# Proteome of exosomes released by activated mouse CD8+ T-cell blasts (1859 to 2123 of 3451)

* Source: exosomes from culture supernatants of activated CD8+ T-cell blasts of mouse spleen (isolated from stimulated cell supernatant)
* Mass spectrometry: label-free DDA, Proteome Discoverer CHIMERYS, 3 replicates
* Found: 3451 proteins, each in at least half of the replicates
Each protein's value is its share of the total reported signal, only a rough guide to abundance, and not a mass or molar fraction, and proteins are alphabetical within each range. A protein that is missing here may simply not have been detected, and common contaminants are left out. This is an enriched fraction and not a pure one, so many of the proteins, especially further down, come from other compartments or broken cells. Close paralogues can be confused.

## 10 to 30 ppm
* Abcb11 Bile salt export pump [Q9QY30] [known location: apical cell membrane and recycling endosome membrane]
* Abcg2 Broad substrate specificity ATP-binding cassette transporter ABCG2 [Q7TMS5] [known location: cell membrane and apical cell membrane]
* Abr Active breakpoint cluster region-related protein [Q5SSL4] [known location: cell projection and dendritic spine]
* Acin1 Apoptotic chromatin condensation inducer in the nucleus [Q9JIX8] [known location: nucleus and nucleoplasm]
* Acsl5 Long-chain-fatty-acid--CoA ligase 5 [Q8JZR0] [known location: mitochondrion and endoplasmic reticulum]
* Ada Adenosine deaminase [P03958] [known location: cell membrane and cell junction]
* Adam9 Disintegrin and metalloproteinase domain-containing protein 9 [Q61072] [known location: cell membrane]
* Adprh ADP-ribosylhydrolase ARH1 [P54923]
* Aldh2 Aldehyde dehydrogenase, mitochondrial [P47738] [known location: mitochondrion]
* Ankrd13a Ankyrin repeat domain-containing protein 13A [Q80UP5] [known location: cell membrane and late endosome]
* Arhgef6 Rho guanine nucleotide exchange factor 6 [Q8K4I3] [known location: cell projection and lamellipodium]
* Ascc3 Activating signal cointegrator 1 complex subunit 3 [E9PZJ8] [known location: nucleus and cytoplasm]
* Babam2 BRISC and BRCA1-A complex member 2 [Q8K3W0] [known location: cytoplasm and nucleus]
* Bcat2 Branched-chain-amino-acid aminotransferase, mitochondrial [O35855] [known location: mitochondrion]
* Blvrb Flavin reductase (NADPH) [Q923D2] [known location: cytoplasm]
* Carm1 Histone-arginine methyltransferase CARM1 [Q9WVG6] [known location: nucleus and cytoplasm]
* Cast Calpastatin [P51125]
* Cbr1 Carbonyl reductase [NADPH] 1 [P48758] [known location: cytoplasm]
* Cc2d1a Coiled-coil and C2 domain-containing protein 1A [Q8K1A6] [known location: cytoplasm and nucleus]
* Ccdc69 Coiled-coil domain-containing protein 69 [Q3TCJ8] [known location: cytoplasm and cytoskeleton]
* Ccr2 C-C chemokine receptor type 2 [P51683] [known location: cell membrane]
* Ccs Copper chaperone for superoxide dismutase [Q9WU84] [known location: cytoplasm]
* Cd2ap CD2-associated protein [Q9JLQ0] [known location: cytoplasm and cytoskeleton]
* Cd63 CD63 antigen [P41731] [known location: cell membrane and lysosome]
* Cdk17 Cyclin-dependent kinase 17 [Q8K0D0]
* Cdk2 Cyclin-dependent kinase 2 [P97377] [known location: cytoplasm and cytoskeleton]
* Cenpu Centromere protein U [Q8C4M7] [known location: cytoplasm and nucleus]
* Cherp Calcium homeostasis endoplasmic reticulum protein [Q8CGZ0] [known location: cytoplasm and perinuclear region]
* Chmp1b2 Charged multivesicular body protein 1B2 [Q9CQD4] [known location: cytoplasm and cytosol]
* Cit Citron Rho-interacting kinase [P49025] [known location: cytoplasm]
* Clec2i C-type lectin domain family 2 member I [Q9WVF9] [known location: cell membrane]
* Clint1 Clathrin interactor 1 [Q99KN9] [known location: cytoplasm and perinuclear region]
* Clip1 CAP-Gly domain-containing linker protein 1 [Q922J3] [known location: cytoplasm and cytoskeleton]
* Clybl Citramalyl-CoA lyase, mitochondrial [Q8R4N0] [known location: mitochondrion]
* Cmpk2 UMP-CMP kinase 2, mitochondrial [Q3U5Q7] [known location: mitochondrion]
* Cnbp CCHC-type zinc finger nucleic acid binding protein [P53996] [known location: nucleus and cytoplasm]
* Cnot11 CCR4-NOT transcription complex subunit 11 [Q9CWN7] [known location: cytoplasm and nucleus]
* Col6a1 Collagen alpha-1(VI) chain [Q04857] [known location: secreted and extracellular space]
* Comp Cartilage oligomeric matrix protein [Q9R0G6] [known location: secreted and extracellular space]
* Cops3 COP9 signalosome complex subunit 3 [O88543] [known location: cytoplasm and nucleus]
* Cops5 COP9 signalosome complex subunit 5 [O35864] [known location: cytoplasm and cytosol]
* Cops7a COP9 signalosome complex subunit 7a [Q9CZ04] [known location: cytoplasm and nucleus]
* Cox4i1 Cytochrome c oxidase subunit 4 isoform 1, mitochondrial [P19783] [known location: mitochondrion]
* Cpox Oxygen-dependent coproporphyrinogen-III oxidase, mitochondrial [P36552] [known location: mitochondrion]
* Crkl Crk-like protein [P47941]
* Crocc Rootletin [Q8CJ40] [known location: cytoplasm and cytoskeleton]
* Crtam Cytotoxic and regulatory T-cell molecule [Q149L7] [known location: cell membrane]
* Ctdsp1 Carboxy-terminal domain RNA polymerase II polypeptide A small phosphatase 1 [P58466] [known location: nucleus]
* Ctps2 CTP synthase 2 [P70303]
* Cyb5r3 NADH-cytochrome b5 reductase 3 [Q9DCN2] [known location: endoplasmic reticulum and mitochondrion]
* Cycs Cytochrome c, somatic [P62897] [known location: mitochondrion]
* Cyth1 Cytohesin-1 [Q9QX11] [known location: cell membrane and cytoplasm]
* Cytip Cytohesin-interacting protein [Q91VY6] [known location: cytoplasm and early endosome]
* Dazap1 DAZ-associated protein 1 [Q9JII5] [known location: cytoplasm and nucleus]
* Dbi Acyl-CoA-binding protein [P31786] [known location: endoplasmic reticulum and Golgi]
* Dcun1d3 DCN1-like protein 3 [Q8K0V2] [known location: cell membrane and cytoplasm]
* Ddhd2 Triacylglycerol hydrolase DDHD2 [Q80Y98] [known location: cytoplasm and cytosol]
* Ddx41 Probable ATP-dependent RNA helicase DDX41 [Q91VN6] [known location: nucleus and cytoplasm]
* Ddx47 Probable ATP-dependent RNA helicase DDX47 [Q9CWX9] [known location: nucleus and nucleolus]
* Degs1 Sphingolipid delta(4)-desaturase DES1 [O09005] [known location: mitochondrion and endoplasmic reticulum]
* Dennd4b DENN domain-containing protein 4B [Q3U1Y4] [known location: Golgi]
* Dglucy D-glutamate cyclase, mitochondrial [Q8BH86] [known location: mitochondrion]
* Dip2a Disco-interacting protein 2 homolog A [Q8BWT5] [known location: cell membrane and mitochondrion]
* Ece1 Endothelin-converting enzyme 1 [Q4PZA2] [known location: cell membrane]
* Eed Polycomb protein EED [Q921E6] [known location: nucleus and chromosome]
* Eeig1 Early estrogen-induced gene 1 protein [Q78T81] [known location: nucleus and cytoplasm]
* Eif2b5 Translation initiation factor eIF2B subunit epsilon [Q8CHW4] [known location: cytoplasm and cytosol]
* Eif4a2 Eukaryotic initiation factor 4A-II [P10630]
* Elp1 Elongator complex protein 1 [Q7TT37] [known location: cytoplasm and nucleus]
* Eno3 Beta-enolase [P21550] [known location: cytoplasm]
* Enpp4 Bis(5'-adenosyl)-triphosphatase enpp4 [Q8BTJ4] [known location: cell membrane]
* Eomes Eomesodermin homolog [O54839] [known location: nucleus]
* Eps15l1 Epidermal growth factor receptor substrate 15-like 1 [Q60902] [known location: cell membrane and nucleus]
* Erg28 Ergosterol biosynthetic protein 28 homolog [Q9ERY9] [known location: endoplasmic reticulum]
* Etfa Electron transfer flavoprotein subunit alpha, mitochondrial [Q99LC5] [known location: mitochondrion]
* Exoc1 Exocyst complex component 1 [Q8R3S6] [known location: midbody and midbody ring]
* Exoc4 Exocyst complex component 4 [O35382] [known location: midbody and midbody ring]
* Exosc5 Exosome complex component RRP46 [Q9CRA8] [known location: nucleus and nucleolus]
* Fam151b Protein FAM151B [D3YUE4]
* Fam98b Protein FAM98B [Q80VD1] [known location: nucleus and cytoplasm]
* Ftsj3 pre-rRNA 2'-O-ribose RNA methyltransferase FTSJ3 [Q9DBE9] [known location: nucleus and nucleolus]
* Fus RNA-binding protein FUS [P56959] [known location: nucleus]
* Fxr2 RNA-binding protein FXR2 [Q9WVR4] [known location: cytoplasm and cytoplasmic ribonucleoprotein granule]
* Galnt3 Polypeptide N-acetylgalactosaminyltransferase 3 [P70419] [known location: Golgi]
* Gch1 GTP cyclohydrolase 1 [Q05915] [known location: cytoplasm and nucleus]
* Get3 ATPase GET3 [O54984] [known location: cytoplasm and endoplasmic reticulum]
* Ggt1 Glutathione hydrolase 1 proenzyme [Q60928] [known location: cell membrane]
* Gipc1 PDZ domain-containing protein GIPC1 [Q9Z0G0] [known location: cytoplasm and membrane]
* Glrx Glutaredoxin-1 [Q9QUH0] [known location: cytoplasm]
* Gmppa Mannose-1-phosphate guanylyltransferase regulatory subunit alpha [Q922H4] [known location: cytoplasm]
* Gnb4 Guanine nucleotide-binding protein subunit beta-4 [P29387]
* Gpr68 G-protein coupled receptor 68 [Q8BFQ3] [known location: cell membrane]
* Gpx1 Glutathione peroxidase 1 [P11352] [known location: cytoplasm and mitochondrion]
* H1-1 Histone H1.1 [P43275] [known location: nucleus and chromosome]
* Hadha Trifunctional enzyme subunit alpha, mitochondrial [Q8BMS1] [known location: mitochondrion]
* Hectd1 E3 ubiquitin-protein ligase HECTD1 [Q69ZR2]
* Hnrnpll Heterogeneous nuclear ribonucleoprotein L-like [Q921F4]
* Igsf3 Immunoglobulin superfamily member 3 [Q6ZQA6] [known location: membrane]
* Il17ra Interleukin-17 receptor A [Q60943] [known location: cell membrane]
* Inpp5b Type II inositol 1,4,5-trisphosphate 5-phosphatase [Q8K337] [known location: cytoplasm and cytosol]
* Itm2c Integral membrane protein 2C [Q91VK4] [known location: lysosome and cell membrane]
* Kif4 Chromosome-associated kinesin KIF4 [P33174] [known location: nucleus and chromosome]
* Kpna1 Importin subunit alpha-5 [Q60960] [known location: cytoplasm and nucleus]
* Kpna4 Importin subunit alpha-3 [O35343] [known location: cytoplasm and nucleus]
* Krit1 Krev interaction trapped protein 1 [Q6S5J6] [known location: cytoplasm and cytoskeleton]
* Lgals9 Galectin-9 [O08573] [known location: cytoplasm and nucleus]
* Lig1 DNA ligase 1 [P37913] [known location: nucleus]
* Lims1 LIM and senescent cell antigen-like-containing domain protein 1 [Q99JW4] [known location: cell junction and focal adhesion]
* Lpxn Leupaxin [Q99N69] [known location: cytoplasm and cell junction]
* Lrba Lipopolysaccharide-responsive and beige-like anchor protein [Q9ESE1] [known location: cell membrane and endoplasmic reticulum]
* Lrrc47 Leucine-rich repeat-containing protein 47 [Q505F5]
* Lyrm4 LYR motif-containing protein 4 [Q8K215] [known location: mitochondrion and nucleus]
* Man1a1 Mannosyl-oligosaccharide 1,2-alpha-mannosidase IA [P45700] [known location: Golgi]
* Manf Mesencephalic astrocyte-derived neurotrophic factor [Q9CXI5] [known location: secreted and endoplasmic reticulum]
* Map2k2 Dual specificity mitogen-activated protein kinase kinase 2 [Q63932] [known location: cytoplasm and membrane]
* Marcks Myristoylated alanine-rich C-kinase substrate [P26645] [known location: cell membrane and cytoplasm]
* Mbd3 Methyl-CpG-binding domain protein 3 [Q9Z2D8] [known location: nucleus and chromosome]
* Me2 NAD-dependent malic enzyme, mitochondrial [Q99KE1] [known location: mitochondrion]
* Meak7 MTOR-associated protein MEAK7 [Q8K0P3] [known location: membrane and cytoplasm]
* Metap2 Methionine aminopeptidase 2 [O08663] [known location: cytoplasm]
* Micall1 MICAL-like protein 1 [Q8BGT6] [known location: recycling endosome membrane and late endosome membrane]
* Milr1 Allergin-1 [Q3TB92] [known location: cell membrane and secreted]
* Mitd1 MIT domain-containing protein 1 [Q8VDV8] [known location: late endosome membrane and midbody]
* Mocs1 Molybdenum cofactor biosynthesis protein 1 [Q5RKZ7]
* Mtmr3 Phosphatidylinositol-3,5-bisphosphate 3-phosphatase MTMR3 [Q8K296] [known location: cytoplasm and cytosol]
* Mtpn Myotrophin [P62774] [known location: cytoplasm and nucleus]
* Myo5a Unconventional myosin-Va [Q99104]
* Nck1 SH2/SH3 adapter protein Nck1 [Q99M51] [known location: cytoplasm and endoplasmic reticulum]
* Nckap1 Nck-associated protein 1 [P28660] [known location: cell membrane and cell projection]
* Ndufaf2 NADH dehydrogenase [ubiquinone] 1 alpha subcomplex assembly factor 2 [Q59J78] [known location: mitochondrion]
* Nf1 Neurofibromin [Q04690] [known location: nucleus and nucleolus]
* Nf2 Merlin [P46662] [known location: cell membrane and cell projection]
* Nfyc Nuclear transcription factor Y subunit gamma [P70353] [known location: nucleus]
* Nifk MKI67 FHA domain-interacting nucleolar phosphoprotein [Q91VE6] [known location: nucleus and nucleolus]
* Noc4l Nucleolar complex protein 4 homolog [Q8BHY2] [known location: nucleus and nucleolus]
* Nol7 U3 small nucleolar RNA-associated protein NOL7 [Q9D7Z3] [known location: nucleus and nucleolus]
* Nolc1 Nucleolar and coiled-body phosphoprotein 1 [E9Q5C9] [known location: nucleus and nucleolus]
* Npc2 NPC intracellular cholesterol transporter 2 [Q9Z0J0] [known location: secreted and endoplasmic reticulum]
* Nubp1 Cytosolic Fe-S cluster assembly factor NUBP1 [Q9R060] [known location: cytoplasm and nucleus]
* Nup155 Nuclear pore complex protein Nup155 [Q99P88] [known location: nucleus and nuclear pore complex]
* Oat Ornithine aminotransferase, mitochondrial [P29758] [known location: mitochondrion]
* Osbpl9 Oxysterol-binding protein-related protein 9 [A2A8Z1] [known location: late endosome membrane and Golgi]
* Ostc Oligosaccharyltransferase complex subunit OSTC [Q78XF5] [known location: endoplasmic reticulum and membrane]
* Otulin Ubiquitin thioesterase otulin [Q3UCV8] [known location: cytoplasm]
* Pacs1 Phosphofurin acidic cluster sorting protein 1 [Q8K212] [known location: Golgi]
* Padi2 Protein-arginine deiminase type-2 [Q08642] [known location: cytoplasm]
* Pag1 Phosphoprotein associated with glycosphingolipid-enriched microdomains 1 [Q3U1F9] [known location: cell membrane]
* Parp4 Protein mono-ADP-ribosyltransferase PARP4 [E9PYK3] [known location: cytoplasm and nucleus]
* Pcyt2 Ethanolamine-phosphate cytidylyltransferase [Q922E4]
* Pdap1 28 kDa heat- and acid-stable phosphoprotein [Q3UHX2]
* Pdcd11 Protein RRP5 homolog [Q6NS46] [known location: nucleus and nucleolus]
* Pdcd4 Programmed cell death protein 4 [Q61823] [known location: nucleus and cytoplasm]
* Pds5b Sister chromatid cohesion protein PDS5 homolog B [Q4VA53] [known location: nucleus]
* Pex3 Peroxisomal biogenesis factor 3 [Q9QXY9] [known location: peroxisome]
* Pfdn2 Prefoldin subunit 2 [O70591] [known location: nucleus and cytoplasm]
* Pgm3 Phosphoacetylglucosamine mutase [Q9CYR6]
* Phax Phosphorylated adapter RNA export protein [Q9JJT9] [known location: nucleus and nucleoplasm]
* Phf6 PHD finger protein 6 [Q9D4J7] [known location: nucleus and nucleolus]
* Pigt GPI-anchor transamidase component PIGT [Q8BXQ2] [known location: endoplasmic reticulum]
* Pkn1 Serine/threonine-protein kinase N1 [P70268] [known location: cytoplasm and nucleus]
* Pkn2 Serine/threonine-protein kinase N2 [Q8BWW9] [known location: cytoplasm and nucleus]
* Pmvk Phosphomevalonate kinase [Q9D1G2] [known location: cytoplasm and cytosol]
* Pno1 RNA-binding protein PNO1 [Q9CPS7] [known location: nucleus and nucleolus]
* Polr2c DNA-directed RNA polymerase II subunit RPB3 [P97760] [known location: nucleus]
* Ppcs Phosphopantothenate--cysteine ligase [Q8VDG5]
* Ppie Peptidyl-prolyl cis-trans isomerase E [Q9QZH3] [known location: nucleus]
* Ppp2ca Serine/threonine-protein phosphatase 2A catalytic subunit alpha isoform [P63330] [known location: cytoplasm and nucleus]
* Ppp3cb Serine/threonine-protein phosphatase 2B catalytic subunit beta isoform [P48453] [known location: cytoplasm]
* Prkcd Protein kinase C delta type [P28867] [known location: cytoplasm and perinuclear region]
* Prpsap1 Phosphoribosyl pyrophosphate synthase-associated protein 1 [Q9D0M1]
* Prrc2c Protein PRRC2C [Q3TLH4] [known location: cytoplasm and stress granule]
* Psmg1 Proteasome assembly chaperone 1 [Q9JK23] [known location: cytoplasm and endoplasmic reticulum]
* Psmg2 Proteasome assembly chaperone 2 [Q9EST4] [known location: nucleus]
* Ptk2b Protein-tyrosine kinase 2-beta [Q9QVP9] [known location: cytoplasm and perinuclear region]
* Ptpn1 Tyrosine-protein phosphatase non-receptor type 1 [P35821] [known location: endoplasmic reticulum]
* Ptpre Receptor-type tyrosine-protein phosphatase epsilon [P49446] [known location: cell membrane and cytoplasm]
* Qsox1 Sulfhydryl oxidase 1 [Q8BND5] [known location: Golgi and secreted]
* Ranbp2 E3 SUMO-protein ligase RanBP2 [Q9ERU9] [known location: nucleus and nuclear pore complex]
* Rbm17 Splicing factor 45 [Q8JZX4] [known location: nucleus]
* Rbm27 RNA-binding protein 27 [Q5SFM8] [known location: cytoplasm and nucleus]
* Rbm28 RNA-binding protein 28 [Q8CGC6] [known location: nucleus and nucleolus]
* Rbm8a RNA-binding protein 8A [Q9CWZ3] [known location: nucleus and cytoplasm]
* Ripk3 Receptor-interacting serine/threonine-protein kinase 3 [Q9QZL0] [known location: cytoplasm and cytosol]
* Rnf40 E3 ubiquitin-protein ligase BRE1B [Q3U319] [known location: nucleus]
* Rrp1 Ribosomal RNA processing protein 1 homolog A [P56183] [known location: nucleus and nucleolus]
* Rrs1 Ribosome biogenesis regulatory protein homolog [Q9CYH6] [known location: nucleus and nucleolus]
* Rwdd1 RWD domain-containing protein 1 [Q9CQK7]
* S100a11 Protein S100-A11 [P50543] [known location: cytoplasm and nucleus]
* Scamp4 Secretory carrier-associated membrane protein 4 [Q9JKV5] [known location: membrane]
* Scfd1 Sec1 family domain-containing protein 1 [Q8BRF7] [known location: cytoplasm and endoplasmic reticulum]
* Sdcbp2 Syntenin-2 [Q99JZ0] [known location: cytoplasm and nucleus]
* Sdha Succinate dehydrogenase [ubiquinone] flavoprotein subunit, mitochondrial [Q8K2B3] [known location: mitochondrion]
* Sec22b Vesicle-trafficking protein SEC22b [O08547] [known location: endoplasmic reticulum and Golgi]
* Sec23ip SEC23-interacting protein [Q6NZC7] [known location: cytoplasmic vesicle and copii-coated vesicle membrane]
* Sec61a1 Protein transport protein Sec61 subunit alpha isoform 1 [P61620] [known location: endoplasmic reticulum]
* Sec61b Protein transport protein Sec61 subunit beta [Q9CQS8] [known location: endoplasmic reticulum]
* Sephs1 Selenide, water dikinase 1 [Q8BH69] [known location: cell membrane and nucleus]
* Sgpp1 Sphingosine-1-phosphate phosphatase 1 [Q9JI99] [known location: endoplasmic reticulum and cell membrane]
* Sgta Small glutamine-rich tetratricopeptide repeat-containing protein alpha [Q8BJU0] [known location: cytoplasm and nucleus]
* Shkbp1 SH3KBP1-binding protein 1 [Q6P7W2] [known location: lysosome]
* Sipa1 Signal-induced proliferation-associated protein 1 [P46062] [known location: nucleus and cytoplasm]
* Sirt1 NAD-dependent protein deacetylase sirtuin-1 [Q923E4] [known location: nucleus and pml body]
* Sirt2 NAD-dependent protein deacetylase sirtuin-2 [Q8VDQ8] [known location: nucleus and cytoplasm]
* Sirt7 NAD-dependent protein deacetylase sirtuin-7 [Q8BKJ9] [known location: nucleus and nucleolus]
* Skic8 Superkiller complex protein 8 [Q9ERF3] [known location: nucleus and cytoplasm]
* Slc43a2 Large neutral amino acids transporter small subunit 4 [Q8CGA3] [known location: cell membrane and basolateral cell membrane]
* Slc43a3 Equilibrative nucleobase transporter 1 [A2AVZ9] [known location: basolateral cell membrane]
* Slc5a3 Sodium/myo-inositol cotransporter [Q9JKZ2] [known location: apical cell membrane and basolateral cell membrane]
* Slc5a6 Sodium-dependent multivitamin transporter [Q5U4D8] [known location: cell membrane and apical cell membrane]
* Slc9a1 Sodium/hydrogen exchanger 1 [Q61165] [known location: cell membrane and basolateral cell membrane]
* Smad3 Mothers against decapentaplegic homolog 3 [Q8BUN5] [known location: cytoplasm and nucleus]
* Snrnp40 U5 small nuclear ribonucleoprotein 40 kDa protein [Q6PE01] [known location: nucleus]
* Snx18 Sorting nexin-18 [Q91ZR2] [known location: endomembrane system and endosome membrane]
* Spcs1 Signal peptidase complex subunit 1 [Q9D958] [known location: endoplasmic reticulum]
* Spr Sepiapterin reductase [Q64105] [known location: cytoplasm]
* Sptlc2 Serine palmitoyltransferase 2 [P97363] [known location: endoplasmic reticulum]
* Srsf10 Serine/arginine-rich splicing factor 10 [Q9R0U0] [known location: nucleus]
* Stambp STAM-binding protein [Q9CQ26] [known location: nucleus and membrane]
* Stmn1 Stathmin [P54227] [known location: cytoplasm and cytoskeleton]
* Stxbp5 Syntaxin-binding protein 5 [Q8K400] [known location: cytoplasm and cell membrane]
* Surf4 Surfeit locus protein 4 [Q64310] [known location: endoplasmic reticulum and Golgi]
* Syne1 Nesprin-1 [Q6ZWR6] [known location: nucleus and cytoplasm]
* Sypl1 Synaptophysin-like protein 1 [O09117] [known location: cytoplasmic vesicle membrane and melanosome]
* Tbcb Tubulin-folding cofactor B [Q9D1E6] [known location: cytoplasm and cytoskeleton]
* Tbk1 Serine/threonine-protein kinase TBK1 [Q9WUN2] [known location: cytoplasm]
* Tcea1 Transcription elongation factor A protein 1 [P10711] [known location: nucleus]
* Tcerg1 Transcription elongation regulator 1 [Q8CGF7] [known location: nucleus]
* Tcf20 Transcription factor 20 [Q9EPQ8] [known location: nucleus]
* Tecpr1 Tectonin beta-propeller repeat-containing protein 1 [Q80VP0] [known location: cytoplasmic vesicle and autophagosome membrane]
* Tecr Very-long-chain enoyl-CoA reductase [Q9CY27] [known location: endoplasmic reticulum]
* Terf2 Telomeric repeat-binding factor 2 [O35144] [known location: nucleus and chromosome]
* Thbs4 Thrombospondin-4 [Q9Z1T2] [known location: endoplasmic reticulum and sarcoplasmic reticulum]
* Them6 Protein THEM6 [Q80ZW2] [known location: secreted]
* Thumpd3 tRNA (guanine(6)-N(2))-methyltransferase THUMP3 [P97770] [known location: cytoplasm]
* Tmem154 Transmembrane protein 154 [Q8C4Q9] [known location: membrane]
* Tpr Nucleoprotein TPR [F6ZDS4] [known location: nucleus and nuclear pore complex]
* Traf1 TNF receptor-associated factor 1 [P39428] [known location: cytoplasm]
* Traf5 TNF receptor-associated factor 5 [P70191] [known location: cytoplasm and cytosol]
* Trim21 E3 ubiquitin-protein ligase TRIM21 [Q62191] [known location: cytoplasm and cytoplasmic vesicle]
* Trip12 E3 ubiquitin-protein ligase TRIP12 [G5E870] [known location: nucleus and nucleoplasm]
* Trnt1 CCA tRNA nucleotidyltransferase 1, mitochondrial [Q8K1J6] [known location: mitochondrion and cytoplasm]
* Tsnax Translin-associated protein X [Q9QZE7] [known location: cytoplasm and perinuclear region]
* Tspan31 Tetraspanin-31 [Q9CQ88] [known location: membrane]
* Tspan5 Tetraspanin-5 [P62080] [known location: cell membrane]
* Txlna Alpha-taxilin [Q6PAM1]
* U2surp U2 snRNP-associated SURP motif-containing protein [Q6NV83] [known location: nucleus]
* Uba7 Ubiquitin-like modifier-activating enzyme 7 [Q9DBK7] [known location: cytoplasm and nucleus]
* Ube2o (E3-independent) E2 ubiquitin-conjugating enzyme UBE2O [Q6ZPJ3] [known location: cytoplasm and nucleus]
* Ubqln1 Ubiquilin-1 [Q8R317] [known location: nucleus and cytoplasm]
* Ubtf Nucleolar transcription factor 1 [P25976] [known location: nucleus and nucleolus]
* Ufc1 Ubiquitin-fold modifier-conjugating enzyme 1 [Q9CR09]
* Unc45a Protein unc-45 homolog A [Q99KD5] [known location: cytoplasm and perinuclear region]
* Uqcrc1 Cytochrome b-c1 complex subunit 1, mitochondrial [Q9CZ13] [known location: mitochondrion]
* Uqcrc2 Cytochrome b-c1 complex subunit 2, mitochondrial [Q9DB77] [known location: mitochondrion]
* Usp4 Ubiquitin carboxyl-terminal hydrolase 4 [P35123] [known location: cytoplasm and nucleus]
* Utp18 U3 small nucleolar RNA-associated protein 18 homolog [Q5SSI6] [known location: nucleus and nucleolus]
* Vti1b Vesicle transport through interaction with t-SNAREs homolog 1B [O88384] [known location: early endosome membrane and late endosome membrane]
* Wdr74 WD repeat-containing protein 74 [Q8VCG3] [known location: nucleus and nucleolus]
* Wdr75 WD repeat-containing protein 75 [Q3U821] [known location: nucleus and nucleolus]
* Wtap Pre-mRNA-splicing regulator WTAP [Q9ER69] [known location: nucleus and nucleoplasm]
* Wwp2 NEDD4-like E3 ubiquitin-protein ligase WWP2 [Q9DBH0] [known location: nucleus]
* Ythdc2 3'-5' RNA helicase YTHDC2 [B2RR83] [known location: cytoplasm and perinuclear region]
* Yy1 Transcriptional repressor protein YY1 [Q00899] [known location: nucleus and cytoplasm]
* Zmpste24 CAAX prenyl protease 1 homolog [Q80W54] [known location: endoplasmic reticulum and nucleus]
* Zzef1 Zinc finger ZZ-type and EF-hand domain-containing protein 1 [Q5SSH7]